== Saccharomyces cerevisiae ODC2 Mitochondrial 2-oxodicarboxylate carrier 2 ==

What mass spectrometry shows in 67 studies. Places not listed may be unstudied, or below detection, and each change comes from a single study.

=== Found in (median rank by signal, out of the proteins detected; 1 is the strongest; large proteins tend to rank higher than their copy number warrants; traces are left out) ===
* cultured cells; rank 1100 of 3300 (56 studies, middle half 740 to 1600)

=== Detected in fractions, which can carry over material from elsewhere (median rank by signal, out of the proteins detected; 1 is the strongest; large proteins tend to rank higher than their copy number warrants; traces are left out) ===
* cultured cells, 3,000 g pellet; rank 280 of 3900 (1 study)
* cultured cells, 1,000 g pellet; rank 330 of 3900 (1 study)
* cultured cells, vacuolar membrane; rank 320 of 2600 (1 study)
* cultured cells, mitochondria; rank 410 of 2800 (5 studies, 180 to 780)
* cultured cells, carbonate-washed membranes; rank 490 of 2900 (1 study)
* cultured cells, 6,000 g pellet; rank 690 of 4000 (1 study)
* cultured cells, insoluble fraction; rank 840 of 3300 (1 study)

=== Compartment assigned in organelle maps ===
* mitochondrion; yeast cells

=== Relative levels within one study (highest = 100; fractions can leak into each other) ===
* fractions of cultured cells: ER membranes, Rtn1 immunoisolation 100, carbonate-washed membranes 91, crude membranes 40, whole 29
* fractions of cultured cells: 3,000 g pellet 100, 1,000 g pellet 80, 6,000 g pellet 28, 12,000 g pellet 1

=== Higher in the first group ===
* nitrogen limitation (C/N 30) vs carbon limitation [Saccharomyces cerevisiae chemostat cultures at dilution rate 0.2 per hour]: 1.7-fold (n=2)
* nitrogen limitation (C/N 50) vs carbon limitation [Saccharomyces cerevisiae chemostat cultures at dilution rate 0.2 per hour]: 1.7-fold (n=2)
* nitrogen limitation (C/N 115) vs carbon limitation [Saccharomyces cerevisiae chemostat cultures at dilution rate 0.2 per hour]: 2.3-fold (n=2)
* 2 h recovery vs YPE growth, wild type [Saccharomyces cerevisiae cells]: 1.5-fold (n=3)
* pho81 deletion vs wild type, both under phosphate starvation [Saccharomyces cerevisiae W303-derived yeast cells]: 1.9-fold (n=3)
* atg13 pho81 double deletion vs wild type, both under phosphate starvation [Saccharomyces cerevisiae W303-derived yeast cells]: 1.7-fold (n=3)
* FAS2 promoter swap vs wild type [baker's yeast cells]: 5-fold (n=4)
* oleate vs glucose as carbon source [whole cells of Saccharomyces cerevisiae strain BY4741]: 1.6-fold (n=4)

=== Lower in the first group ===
* tunicamycin (4 h) vs untreated [wild-type Saccharomyces cerevisiae cells grown in SCD medium]: 1.9-fold (n=4)
* rpn4 deletion vs wild type, both untreated [wild-type Saccharomyces cerevisiae cells grown in SCD medium]: 1.6-fold (n=4)
* desiccated and rehydrated soluble fraction vs total lysate [clarified lysate of Saccharomyces cerevisiae BY4742 cells from log-phase culture]: 7.3-fold (n=3)
* 8 mM DTT (2 h) vs untreated [whole-cell homogenate of Saccharomyces cerevisiae (strain SSY122) cells grown in SCD medium]: 1.5-fold (n=3)
* prior heat shock vs no heat shock, 1 h glucose starvation [haploid Saccharomyces cerevisiae cells grown in SCD medium]: 1.7-fold (n=4)
* prior heat shock vs no heat shock, 1 h glucose starvation with antimycin A [haploid Saccharomyces cerevisiae cells grown in SCD medium]: 1.7-fold (n=4)
* 37 °C vs 23 °C in wild type [mitochondria isolated from Saccharomyces cerevisiae YPH499 cells]: 1.5-fold (n=4)
* strain YSy764 vs wild-type BY4741, both in SCG medium [Saccharomyces cerevisiae cells]: 2-fold (n=3)

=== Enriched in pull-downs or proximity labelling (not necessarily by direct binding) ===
* Psd1-His vs untagged wild type [Psd1-His containing complexes from mitochondria of Saccharomyces cerevisiae]: 6.6-fold (n=4)
* Aim11-HA pull-down vs empty vector [anti-HA immunoprecipitates from isolated mitochondria of Saccharomyces cerevisiae]: quantified only in Aim11-HA (n=2)

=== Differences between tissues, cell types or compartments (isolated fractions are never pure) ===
* pellet vs supernatant fraction, unstressed [high-speed sedimentation fractions of cross-linked lysate of Saccharomyces cerevisiae cells expressing Myc-tagged Tpk3]: 2.3-fold higher (n=3)
* Elo3-isolated ER membranes vs whole cell lysate [Saccharomyces cerevisiae cells expressing Elo3 bait grown in SCD complete medium]: 5.5-fold higher (n=3)
* Rtn1-isolated ER membranes vs whole cell lysate [Saccharomyces cerevisiae cells expressing Rtn1 bait grown in SCD complete medium]: 4.8-fold higher (n=3)